**SAUSA300_1291 – Uncharacterized hydrolase SAUSA300_1291, Staphylococcus aureus**

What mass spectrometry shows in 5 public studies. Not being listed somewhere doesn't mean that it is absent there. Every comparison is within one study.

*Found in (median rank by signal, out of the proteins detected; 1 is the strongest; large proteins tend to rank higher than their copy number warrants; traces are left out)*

cultured cells; #1300 of 1900 (3 studies, 1000 to 1300)

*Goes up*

cells of Staphylococcus aureus USA300 LAC grown in TSB; 6 h vs 3 h of growth: 1.6× (n=4)
cells of Staphylococcus aureus USA300 LAC grown in TSB; 16 h vs 3 h of growth: 2× (n=4)
Staphylococcus aureus USA300 JE2 cultures in BHI broth; cefazolin (16 µg/mL) vs untreated: 2.2× (n=3)
Staphylococcus aureus JE2 (MRSA) cultures grown on agar; growth on bovine serum vs growth on BHI: 170× (n=5)
Staphylococcus aureus JE2 (MRSA) cultures grown on agar; growth in milk vs growth on BHI: 11× (n=5)

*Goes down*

Staphylococcus aureus JE2 (MRSA) cultures grown on agar; growth in milk vs growth on bovine serum: 14× (n=5)